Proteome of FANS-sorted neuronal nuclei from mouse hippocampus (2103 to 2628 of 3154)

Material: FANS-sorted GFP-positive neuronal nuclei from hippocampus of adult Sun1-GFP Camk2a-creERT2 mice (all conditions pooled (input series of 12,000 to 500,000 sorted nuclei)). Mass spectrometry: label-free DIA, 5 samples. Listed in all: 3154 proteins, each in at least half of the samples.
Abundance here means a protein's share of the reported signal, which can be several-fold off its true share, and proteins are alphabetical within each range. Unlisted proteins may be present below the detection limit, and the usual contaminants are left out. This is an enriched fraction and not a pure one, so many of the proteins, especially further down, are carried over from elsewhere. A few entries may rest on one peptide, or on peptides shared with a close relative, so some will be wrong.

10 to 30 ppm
Gene	Name
Aars1	Alanine--tRNA ligase, cytoplasmic
Ablim3	Actin-binding LIM protein 3
Acadvl	Very long-chain specific acyl-CoA dehydrogenase, mitochondrial
Actr5	Actin-related protein 5
Adk	Adenosine kinase
Akap6	A kinase (PRKA) anchor protein 6
Aldh1b1	Aldehyde dehydrogenase X, mitochondrial
Aldh6a1	Methylmalonate-semialdehyde/malonate-semialdehyde dehydrogenase [acylating], mitochondrial
Anxa11	Annexin A11
Ap3b2	AP-3 complex subunit beta-2
Arfgef1	Brefeldin A-inhibited guanine nucleotide-exchange protein 1
Arhgef7	Rho guanine nucleotide exchange factor 7
Arid4a	AT-rich interactive domain-containing protein 4A
Arid5b	AT-rich interactive domain-containing protein 5B
Arl8a	ADP-ribosylation factor-like protein 8A
Asrgl1	Isoaspartyl peptidase/L-asparaginase
Atp2b4	Plasma membrane calcium-transporting ATPase 4
Atp5mc2	ATP synthase F(0) complex subunit C2, mitochondrial
C2cd2l	Phospholipid transfer protein C2CD2L
Cacna1a	Voltage-dependent P/Q-type calcium channel subunit alpha-1A
Cacna1b	Voltage-dependent N-type calcium channel subunit alpha-1B
Cacna1e	Voltage-dependent R-type calcium channel subunit alpha-1E
Camsap2	Calmodulin-regulated spectrin-associated protein 2
Camta1	Calmodulin-binding transcription activator 1
Cask	Peripheral plasma membrane protein CASK
Ccdc71	Coiled-coil domain-containing protein 71
Cdh8	Cadherin-8
Celf5	Isoform of A0A5F8MPH2, CUGBP, Elav-like family member 5
Cetn1/Cetn2	Centrin-1
Cmas	N-acylneuraminate cytidylyltransferase
Cntfr	Ciliary neurotrophic factor receptor subunit alpha
Col25a1	Collagen alpha-1(XXV) chain
Copz1	Coatomer subunit zeta-1
Cotl1	Coactosin-like protein
Cplx1	Complexin-1
Cpne7	Copine-7
Ctbp2	C-terminal-binding protein 2
Ddah1	N(G),N(G)-dimethylarginine dimethylaminohydrolase 1
Ddx20	Probable ATP-dependent RNA helicase DDX20
Ddx47	Probable ATP-dependent RNA helicase DDX47
Dek	Protein DEK
Dhx38	RNA helicase
Diras2	GTP-binding protein Di-Ras2
Dnajb5	DnaJ homolog subfamily B member 5
Dock4	Dedicator of cytokinesis protein 4
Dpp6	A-type potassium channel modulatory protein DPP6
Dpysl5	Dihydropyrimidinase-related protein 5
Dync1li1	Cytoplasmic dynein 1 light intermediate chain 1
Echs1	Enoyl-CoA hydratase, mitochondrial
Eci1	Enoyl-CoA delta isomerase 1, mitochondrial
Egr4	Early growth response protein 4
Ehd3	EH domain-containing protein 3
Eif3i	Eukaryotic translation initiation factor 3 subunit I
Eif3j1/Eif3j2	Eukaryotic translation initiation factor 3 subunit J-A
Epn2	Isoform of Q8CHU3, Epsin 2
Esd	S-formylglutathione hydrolase
Fam98b	Protein FAM98B
Farp1	FERM, ARHGEF and pleckstrin domain-containing protein 1
Fibcd1	Fibrinogen C domain-containing protein 1
Fn3krp	Ketosamine-3-kinase
Gad1	Glutamate decarboxylase 1
Gemin7	Gem-associated protein 7
Get3	ATPase GET3
Gm45808	Gm45808 readthrough, Predicted gene 45808
Gpatch4	G patch domain-containing protein 4
Grb2	Growth factor receptor-bound protein 2
Grn	Progranulin
Gsdma/Gsdma2	Gasdermin-A
Gtf2i	General transcription factor II-I
Gtf3c1	General transcription factor 3C polypeptide 1
Gtf3c4	General transcription factor 3C polypeptide 4
H2bu2	H2B.U histone 2
Hadha	Trifunctional enzyme subunit alpha, mitochondrial
Higd1a	HIG1 domain family member 1A, mitochondrial
Hspa4	Heat shock 70 kDa protein 4
Hycc2	Hyccin 2
Ice2	Little elongation complex subunit 2
Ikzf4	Zinc finger protein Eos
Iqsec3	IQ motif and SEC7 domain-containing protein 3
Ivd	Isovaleryl-CoA dehydrogenase, mitochondrial
Kctd1	Isoform of Q5M956, Potassium channel tetramerisation domain containing 1
Kmt2b	Histone-lysine N-methyltransferase 2B
Knop1	Lysine-rich nucleolar protein 1
L3mbtl3	Lethal(3)malignant brain tumor-like protein 3
Lingo1	Leucine-rich repeat and immunoglobulin-like domain-containing nogo receptor-interacting protein 1
Lrp1	Prolow-density lipoprotein receptor-related protein 1
Lrpprc	Leucine-rich PPR motif-containing protein, mitochondrial
Lrrc59	Leucine-rich repeat-containing protein 59
Lsm14b	Protein LSM14 homolog B
Lyz2	Lysozyme C-2
Mal2	Protein MAL2
Mapre1	Microtubule-associated protein RP/EB family member 1
Mapre2	Microtubule-associated protein RP/EB family member 2
Med1	Mediator of RNA polymerase II transcription subunit 1
Med19	Mediator of RNA polymerase II transcription subunit 19
Med25	Mediator of RNA polymerase II transcription subunit 25
Med27	Mediator of RNA polymerase II transcription subunit 27
Mepce	7SK snRNA methylphosphate capping enzyme
Mitf	Microphthalmia-associated transcription factor
Mllt3	Protein AF-9
Mpc2	Mitochondrial pyruvate carrier 2
Mprip	Isoform of P97434, Myosin phosphatase Rho interacting protein
Mrpl12	Large ribosomal subunit protein bL12m
Mrps17	Small ribosomal subunit protein uS17m
Mrtfb	Myocardin-related transcription factor B
Mtco1	Cytochrome c oxidase subunit 1
Myo6	Unconventional myosin-VI
Ncald	Neurocalcin-delta
Nckap1	Nck-associated protein 1
Ncoa6	Nuclear receptor coactivator 6
Ndrg4	Protein NDRG4
Ndufaf2	NADH dehydrogenase [ubiquinone] 1 alpha subcomplex assembly factor 2
Nebl	LIM zinc-binding domain-containing Nebulette
Nfyb	Nuclear transcription factor Y subunit beta
Nherf1	Na(+)/H(+) exchange regulatory cofactor NHE-RF1
Nmral1	NmrA-like family domain-containing protein 1
Nol4l	Isoform of Q6DIB4, Nucleolar protein 4-like
Nos1	Nitric oxide synthase 1
Npat	Protein NPAT
Nrxn3	Neurexin-3
Nsfl1c	NSFL1 cofactor p47
Nsmce1	Non-structural maintenance of chromosomes element 1 homolog
Nudt16l1	Tudor-interacting repair regulator protein
Pafah1b1	Platelet-activating factor acetylhydrolase IB subunit beta
Pak1	Serine/threonine-protein kinase PAK 1
Patz1	POZ (BTB) and AT hook-containing zinc finger 1
Pcbp3	Poly(rC)-binding protein 3
Pcgf2	Polycomb group RING finger protein 2
Pdcd5	Programmed cell death protein 5
Pdcd6ip	Programmed cell death 6-interacting protein
Pelp1	Proline-, glutamic acid- and leucine-rich protein 1
Pgrmc2	Membrane-associated progesterone receptor component 2
Phf1	PHD finger protein 1
Phf12	PHD finger protein 12
Pithd1	PITH domain-containing protein 1
Plpp3	Phospholipid phosphatase 3
Plxna1	Plexin-A1
Polr3c	DNA-directed RNA polymerase III subunit RPC3
Ppfia4	Isoform of B8QI36, Protein tyrosine phosphatase, receptor type, f polypeptide (PTPRF),-interacting protein (liprin), alpha 4
Ppid	Peptidyl-prolyl cis-trans isomerase D
Ppm1d	Protein phosphatase 1D
Ppp1cc	Serine/threonine-protein phosphatase PP1-gamma catalytic subunit
Ppp6c	Serine/threonine-protein phosphatase 6 catalytic subunit
Pptc7	Protein phosphatase PTC7 homolog
Prcc	Papillary Renal Cell carcinoma (Translocation-associated)
Prrc2a	Protein PRRC2A
Prrt3	Proline-rich transmembrane protein 3
Ptms	Parathymosin
Rapgef3	Rap guanine nucleotide exchange factor 3
Rbm12b2	RNA-binding protein 12B-B
Rcc2	Protein RCC2
Rexo4	RNA exonuclease 4
Rheb	GTP-binding protein Rheb
Rhot1	Mitochondrial Rho GTPase 1
Rnf41	E3 ubiquitin-protein ligase NRDP1
Rpl28	Large ribosomal subunit protein eL28
Rplp1	Large ribosomal subunit protein P1
Rpp30	Ribonuclease P protein subunit p30
Rps21	Small ribosomal subunit protein eS21
S100a13	Protein S100-A13
Sar1a	Small COPII coat GTPase SAR1A
Sars1	Serine--tRNA ligase, cytoplasmic
Scaf8	SR-related and CTD-associated factor 8
Scg2	Secretogranin-2
Scp2	Sterol carrier protein 2
Scrn1	Secernin-1
Sde2	Splicing regulator SDE2
Senp3	Sentrin-specific protease 3
Sez6l2	Seizure 6-like protein 2
Sh2d5	SH2 domain-containing protein 5
Slc38a3	Sodium-coupled neutral amino acid transporter 3
Slx4	Structure-specific endonuclease subunit SLX4
Snap29	Synaptosomal-associated protein 29
Sphkap	A-kinase anchor protein SPHKAP
Spop	Speckle-type POZ protein
Srr	Serine racemase
Stx6	Syntaxin-6
Stx7	Isoform of O70439, Syntaxin-7
Supt7l	STAGA complex 65 subunit gamma
Synpr	Synaptoporin
Taf13	Transcription initiation factor TFIID subunit 13
Tamm41	Phosphatidate cytidylyltransferase, mitochondrial
Tbc1d24	TBC1 domain family member 24
Tbl1x	F-box-like/WD repeat-containing protein TBL1X
Tceal5/Tceal3	Transcription elongation factor A protein-like 5
Tdrd3	Tudor domain-containing protein 3
Tent4b	Terminal nucleotidyltransferase 4B
Tia1	Cytotoxic granule associated RNA binding protein TIA1
Timm50	Mitochondrial import inner membrane translocase subunit TIM50
Tmem121b	Transmembrane protein 121B
Tmx4	Thioredoxin-related transmembrane protein 4
Tollip	Toll-interacting protein
Tpd52l2	Isoform of Q9CYZ2, Tumor protein D52-like 2
Twf1	Twinfilin-1
Ubl4a	Ubiquitin-like protein 4A
Upf1	Regulator of nonsense transcripts 1
Uqcr11	Cytochrome b-c1 complex subunit 10
Urb2	URB2 ribosome biogenesis 2 homolog (S. cerevisiae)
Vps29	Vacuolar protein sorting-associated protein 29
Wbp2	WW domain-binding protein 2
Wdr13	WD repeat-containing protein 13
Zfp444	Zinc finger protein 444
Zfp788	Isoform of E9Q980, Zinc finger protein 788
Zfp871	Zinc finger protein 871
Zmat3	Zinc finger matrin-type protein 3
Znf260	Zinc finger protein 260
Znf318	Zinc finger protein 318

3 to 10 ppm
Gene	Name
2310050C09Rik	RIKEN cDNA 2310050C09 gene
Abat	4-aminobutyrate aminotransferase, mitochondrial
Abcf2	ATP-binding cassette sub-family F member 2
Abhd6	Monoacylglycerol lipase ABHD6
Acaa1a	3-ketoacyl-CoA thiolase A, peroxisomal
Acp1	Low molecular weight phosphotyrosine protein phosphatase
Acsl1	Long-chain-fatty-acid--CoA ligase 1
Acsl6	Long-chain-fatty-acid--CoA ligase 6
Actr1a	Alpha-centractin
Actr1b	Beta-centractin
Actr3b	Actin-related protein 3B
Adgrb3	Adhesion G protein-coupled receptor B3
Adgrl1	Adhesion G protein-coupled receptor L1
Agap3	Arf-GAP with GTPase, ANK repeat and PH domain-containing protein 3
Aldh1l1	Cytosolic 10-formyltetrahydrofolate dehydrogenase
Alg2	Alpha-1,3/1,6-mannosyltransferase ALG2
Ankrd34a	Ankyrin repeat domain 34A
Apoa1	Apolipoprotein A-I
Araf	Serine/threonine-protein kinase A-Raf
Arc	Activity-regulated cytoskeleton-associated protein
Arfgap2	ADP-ribosylation factor GTPase-activating protein 2
Arhgap21	Rho GTPase-activating protein 21
Arhgef17	Rho guanine nucleotide exchange factor 17
Armc6	Armadillo repeat-containing protein 6
Ate1	Arginyl-tRNA--protein transferase 1
Atp1b3	Sodium/potassium-transporting ATPase subunit beta-3
Atp6v1g1	V-type proton ATPase subunit G 1
Auts2	Autism susceptibility gene 2 protein homolog
Bag4	BAG family molecular chaperone regulator 4
Bag5	BAG family molecular chaperone regulator 5
Bag6	Large proline-rich protein BAG6
Bap1	Ubiquitin carboxyl-terminal hydrolase BAP1
Bcl6	B-cell lymphoma 6 protein homolog
Bmal1	Basic helix-loop-helix ARNT-like protein 1
Brpf3	Bromodomain and PHD finger-containing protein 3
C1qb	Complement C1q subcomponent subunit B
C1qtnf4	Complement C1q tumor necrosis factor-related protein 4
Cacybp	Calcyclin-binding protein
Calr	Calreticulin
Ccdc106	Coiled-coil domain-containing protein 106
Cck	Cholecystokinin
Cdk12	Cyclin-dependent kinase 12
Cdk17	Cyclin-dependent kinase 17
Cdk9	Cyclin-dependent kinase 9
Chd6	Chromodomain-helicase-DNA-binding protein 6
Clip1	CAP-Gly domain-containing linker protein 1
Clk4	Dual specificity protein kinase CLK4
Clvs1	Clavesin-1
Cmss1	Protein CMSS1
Cndp2	Cytosolic non-specific dipeptidase
Cntnap2	Contactin-associated protein-like 2
Cops4	COP9 signalosome complex subunit 4
Cops7a	COP9 signalosome complex subunit 7a
Cops8	COP9 signalosome complex subunit 8
Cpne1	Copine-1
Crk	Adapter molecule crk
Crtac1	Cartilage acidic protein 1
Cst3	Cystatin-C
Cstb	Cystatin-B
Ctsd	Cathepsin D
Cttnbp2	Cortactin-binding protein 2
Cul2	Cullin-2
Cul5	Cullin-5
Cwc27	Spliceosome-associated protein CWC27 homolog
Cyld	Ubiquitin carboxyl-terminal hydrolase CYLD
Cyp2d22	Isoform of Q9JKY7, Cytochrome P450, family 2, subfamily d, polypeptide 22
Cyp46a1	Cholesterol 24-hydroxylase
Cyrib	CYFIP-related Rac1 interactor B
D8Ertd738e	Leydig cell tumor 10 kDa protein homolog
Dact3	Dapper homolog 3
Ddt	D-dopachrome decarboxylase
Ddx31	ATP-dependent DNA helicase DDX31
Ddx46	Isoform of Q569Z5, ATP-dependent RNA helicase
Dgki	Diacylglycerol kinase iota
Dgkz	Diacylglycerol kinase zeta
Dhx37	DEAH (Asp-Glu-Ala-His) box polypeptide 37
Dmd	Dystrophin
Dpp10	Inactive dipeptidyl peptidase 10
Dr1	Protein Dr1
Dync1i1	Cytoplasmic dynein 1 intermediate chain 1
Eci2	Enoyl-CoA delta isomerase 2
Eif2b1	Translation initiation factor eIF2B subunit alpha
Ell	RNA polymerase II elongation factor ELL
Elmo2	Engulfment and cell motility protein 2
Emc8	ER membrane protein complex subunit 8
Epm2aip1	EPM2A-interacting protein 1
Eprs1	Bifunctional glutamate/proline--tRNA ligase
Ercc1	DNA excision repair protein ERCC-1
Ercc3	General transcription and DNA repair factor IIH helicase/translocase subunit XPB
Ezh1	Histone-lysine N-methyltransferase EZH1
Fam162a	Protein FAM162A
Fam171a2	Protein FAM171A2
Fam217b	Family with sequence similarity 217, member B
Farsb	Phenylalanine--tRNA ligase beta subunit
Fasn	Fatty acid synthase
Fbxo2	F-box only protein 2
Fis1	Mitochondrial fission 1 protein
Fmn2	Formin-2
Fmr1	Fragile X messenger ribonucleoprotein 1
Fxyd7	FXYD domain-containing ion transport regulator 7
G3bp1	Ras GTPase-activating protein-binding protein 1
Gabarapl2	Gamma-aminobutyric acid receptor-associated protein-like 2
Gabrb3	Gamma-aminobutyric acid receptor subunit beta-3
Gad2	Glutamate decarboxylase 2
Gas7	Growth arrest-specific protein 7
Gdap1l1	Ganglioside-induced differentiation-associated protein 1-like 1
Ggt7	Glutathione hydrolase 7
Glg1	Golgi apparatus protein 1
Glrx5	Glutaredoxin-related protein 5, mitochondrial
Gm32717	Predicted gene, 32717
Gng4	Guanine nucleotide-binding protein G(I)/G(S)/G(O) subunit gamma-4
GOLGA7B	Golgin subfamily A member 7B
Gpatch1	G patch domain-containing protein 1
Gpd1l	Glycerol-3-phosphate dehydrogenase 1-like protein
Gprasp1	G-protein coupled receptor-associated sorting protein 1
Gprc5b	G-protein coupled receptor family C group 5 member B
Grm2	Metabotropic glutamate receptor 2
Grm5	Metabotropic glutamate receptor 5
Gtf2e2	General transcription factor IIE subunit 2
Gtf3c3	General transcription factor IIIC, polypeptide 3
Hagh	Hydroxyacylglutathione hydrolase, mitochondrial
Hapln4	Hyaluronan and proteoglycan link protein 4
Hax1	HCLS1-associated protein X-1
Hmox2	Heme oxygenase 2
Hsd17b10	Isoform of O08756, Hydroxysteroid (17-beta) dehydrogenase 10
Hsd17b4	Peroxisomal multifunctional enzyme type 2
Huwe1	E3 ubiquitin-protein ligase HUWE1
Hyou1	Hypoxia up-regulated protein 1
Idh2	Isocitrate dehydrogenase [NADP], mitochondrial
Impdh2	Inosine-5'-monophosphate dehydrogenase 2
Ino80	Chromatin-remodeling ATPase INO80
Ints10	Integrator complex subunit 10
Ints14	Integrator complex subunit 14
Ints7	Integrator complex subunit 7
Iqgap2	Ras GTPase-activating-like protein IQGAP2
Irf2bp1	Interferon regulatory factor 2-binding protein 1
Isg20l2	Interferon-stimulated 20 kDa exonuclease-like 2
Itgb1	Integrin beta-1
Itm2b	Integral membrane protein 2B
Itm2c	Integral membrane protein 2C
Itsn1	Intersectin-1
Jazf1	Juxtaposed with another zinc finger protein 1
Kcnma1	Calcium-activated potassium channel subunit alpha-1
Kctd4	BTB/POZ domain-containing protein KCTD4
Kiaa1549	UPF0606 protein KIAA1549
Kmt5b	Histone-lysine N-methyltransferase KMT5B
Lancl2	LanC-like protein 2
Lcor	Isoform of Q6ZPI3, Ligand dependent nuclear receptor corepressor
Lzts3	Leucine zipper putative tumor suppressor 3
Magi2	Membrane-associated guanylate kinase, WW and PDZ domain-containing protein 2
Maoa	Amine oxidase [flavin-containing] A
Maob	Amine oxidase [flavin-containing] B
Map9	Microtubule-associated protein 9
Mark1	Serine/threonine-protein kinase MARK1
Mark3	Isoform of Q03141, non-specific serine/threonine protein kinase
Mat2b	Methionine adenosyltransferase 2 subunit beta
Mblac2	Acyl-coenzyme A thioesterase MBLAC2
Mccc1	Methylcrotonoyl-CoA carboxylase subunit alpha, mitochondrial
Me3	NADP-dependent malic enzyme, mitochondrial
Med10	Mediator of RNA polymerase II transcription subunit 10
Med11	Mediator of RNA polymerase II transcription subunit 11
Med15	Mediator of RNA polymerase II transcription subunit 15
Med31	Mediator of RNA polymerase II transcription subunit 31
Med8	Mediator of RNA polymerase II transcription subunit 8
Micu3	Calcium uptake protein 3, mitochondrial
Mmgt1	ER membrane protein complex subunit 5
Mnat1	CDK-activating kinase assembly factor MAT1
Mphosph6	M-phase phosphoprotein 6
Mpp1	55 kDa erythrocyte membrane protein
Mras	Ras-related protein M-Ras
Mrm3	rRNA methyltransferase 3, mitochondrial
Mtch1	Mitochondrial carrier homolog 1
Mthfd1l	Monofunctional C1-tetrahydrofolate synthase, mitochondrial
Mtx2	Metaxin-2
Nadk2	NAD kinase 2, mitochondrial
Nars1	Asparagine--tRNA ligase, cytoplasmic
Ndrg3	Protein NDRG3
Ndufab1	Acyl carrier protein, mitochondrial
Necab2	N-terminal EF-hand calcium-binding protein 2
Nedd4l	E3 ubiquitin-protein ligase NEDD4-like
Nelfa	Negative elongation factor A
Nlgn3	Neuroligin-3
Nr2f1	COUP transcription factor 1
Nrf1	Nuclear respiratory factor 1
Nrp1	Neuropilin-1
Nrp2	Neuropilin-2
Nrxn1	Neurexin-1
Nsmce3	Non-structural maintenance of chromosomes element 3 homolog
P4hb	Protein disulfide-isomerase
Pccb	Propionyl-CoA carboxylase beta chain, mitochondrial
Pcyox1	Prenylcysteine oxidase 1
Pde1a	Dual specificity calcium/calmodulin-dependent 3',5'-cyclic nucleotide phosphodiesterase 1A
Pdzd11	PDZ domain-containing protein 11
Phc1	Polyhomeotic-like protein 1
Phf20	PHD finger protein 20
Pin1	Peptidyl-prolyl cis-trans isomerase NIMA-interacting 1
Pip4k2a	Phosphatidylinositol 5-phosphate 4-kinase type-2 alpha
Pisd	Phosphatidylserine decarboxylase proenzyme, mitochondrial
Plch2	1-phosphatidylinositol 4,5-bisphosphate phosphodiesterase eta-2
Pnkd	Probable thioesterase PNKD
Polr3a	DNA-directed RNA polymerase subunit
Por	NADPH--cytochrome P450 reductase
Ppil2	RING-type E3 ubiquitin-protein ligase PPIL2
Ppm1a	Protein phosphatase 1A
Ppp1r12a	Protein phosphatase 1 regulatory subunit 12A
Ppp1r12b	Protein phosphatase 1 regulatory subunit 12B
Ppp1r21	Protein phosphatase 1 regulatory subunit 21
Ppp2r2a	Serine/threonine-protein phosphatase 2A 55 kDa regulatory subunit B alpha isoform
Ppp2r2c	Serine/threonine-protein phosphatase 2A 55 kDa regulatory subunit B gamma isoform
Ppp6r2	Serine/threonine-protein phosphatase 6 regulatory subunit 2
Prkcsh	Glucosidase 2 subunit beta
Prmt8	Protein arginine N-methyltransferase 8
Prodh	Proline dehydrogenase 1, mitochondrial
Prph	Peripherin
Prr14	Proline-rich protein 14
Prr7	Proline-rich protein 7
Psma3	Proteasome subunit alpha type-3
Psma7	Proteasome subunit alpha type-7
Psma8	Proteasome subunit alpha type-8
Psmd11	26S proteasome non-ATPase regulatory subunit 11
Ptges2	Prostaglandin E synthase 2
Ptk2	Isoform of P34152, non-specific protein-tyrosine kinase
Ptprg	Receptor-type tyrosine-protein phosphatase gamma
Ptprn2	Receptor-type tyrosine-protein phosphatase N2
Ptrh2	Peptidyl-tRNA hydrolase 2, mitochondrial
Pwp1	Periodic tryptophan protein 1 homolog
Rab27b	Ras-related protein Rab-27B
Rab5c	Ras-related protein Rab-5C
Rap1gap	Isoform of A2ALS5, Rap1 GTPase-activating protein
Rasal2	Isoform of E9PW37, RAS protein activator like 2
Rasgrf1	Ras-specific guanine nucleotide-releasing factor 1
Rbm7	RNA-binding protein 7
Rcan1	Calcipressin-1
Rcor2	REST corepressor 2
Rdh14	Retinol dehydrogenase 14
Relch	RAB11-binding protein RELCH
Rgs7bp	Regulator of G-protein signaling 7-binding protein
Rims2	Isoform of Q9EQZ7, Regulating synaptic membrane exocytosis 2
Rin1	Ras and Rab interactor 1
Rnf214	RING finger protein 214
Rpl13a	Large ribosomal subunit protein uL13
Rpl24	Large ribosomal subunit protein eL24
Rpp25l	Ribonuclease P protein subunit p25-like protein
Rtn4rl2	Reticulon-4 receptor-like 2
RTRAF	RNA transcription, translation and transport factor protein
Rufy3	Protein RUFY3
Sar1b	Small COPII coat GTPase SAR1B
Satb2	DNA-binding protein SATB2
Scn2b	Sodium channel regulatory subunit beta-2
Sco1	Protein SCO1 homolog, mitochondrial
Sec23a	Protein transport protein Sec23A
Sgta	Small glutamine-rich tetratricopeptide repeat-containing protein alpha
Sh3glb1	Endophilin-B1
Sh3kbp1	SH3 domain-containing kinase-binding protein 1
Shfl	Shiftless antiviral inhibitor of ribosomal frameshifting protein homolog
Slc12a2	Solute carrier family 12 member 2
Slc27a1	Long-chain fatty acid transport protein 1
Slc32a1	Vesicular inhibitory amino acid transporter
Sncg	Gamma-synuclein
Snd1	Staphylococcal nuclease domain-containing protein 1
Snrnp35	U11/U12 small nuclear ribonucleoprotein 35 kDa protein
Snx2	Sorting nexin-2
Snx27	Sorting nexin-27
Spock1	Testican-1
Spty2d1	Protein SPT2 homolog
Sqstm1	Sequestosome-1
Srek1ip1	Protein SREK1IP1
Srp9	Signal recognition particle 9 kDa protein
Ss18	Protein SSXT
Stam	Signal transducing adapter molecule 1
Stub1	E3 ubiquitin-protein ligase CHIP
Stum	Protein stum homolog
Stx12	Syntaxin-12
Stx16	Syntaxin-16
Sub1	Activated RNA polymerase II transcriptional coactivator p15
Sugp1	SURP and G-patch domain-containing protein 1
Syap1	Synapse-associated protein 1
Syt12	Synaptotagmin-12
Syt3	Synaptotagmin-3
Tada2a	Transcriptional adapter 2-alpha
Taf15	Isoform of Q8BQ46, TATA-box binding protein associated factor 15
Tbcb	Tubulin-folding cofactor B
Tbp	TATA-box-binding protein
Tbr1	T-box brain protein 1
Tdrkh	Tudor and KH domain-containing protein
Tfrc	Transferrin receptor protein 1
Thap11	THAP domain-containing protein 11
Them6	Protein THEM6
Timm29	Mitochondrial import inner membrane translocase subunit Tim29
Timm44	Mitochondrial import inner membrane translocase subunit TIM44
Tmeff1	Tomoregulin-1
Tmem132b	Transmembrane protein 132B
Tmx1	Thioredoxin-related transmembrane protein 1
Tnrc18	Trinucleotide repeat-containing gene 18 protein
Tomm40	Mitochondrial import receptor subunit TOM40 homolog
Tpd52	Tumor protein D52
Tpt1	Translationally-controlled tumor protein
Traf3	TNF receptor-associated factor 3
Trim66	Tripartite motif-containing protein 66
Ttyh1	Protein tweety homolog 1
Ttyh3	Protein tweety homolog 3
Twf2	Twinfilin-2
Ubxn2b	UBX domain-containing protein 2B
Ugp2	UTP--glucose-1-phosphate uridylyltransferase
Vcl	Vinculin
Vgf	Neurosecretory protein VGF
Vps45	Vacuolar protein sorting-associated protein 45
Vps4a	Vacuolar protein sorting-associated protein 4A
Wdr83	WD repeat domain-containing protein 83
Zbtb17	Zinc finger and BTB domain-containing protein 17
Zbtb43	Isoform of Q9DAI4, Zinc finger and BTB domain containing 43
Zfp362	Zinc finger protein 362
Zfpm2	Zinc finger protein ZFPM2
Zmat5	Zinc finger matrin-type protein 5
Znf281	Zinc finger protein 281
Znf532	Zinc finger protein 532
Znf536	Zinc finger protein 536
Znf771	Zinc finger protein 771
Znf787	Zinc finger protein 787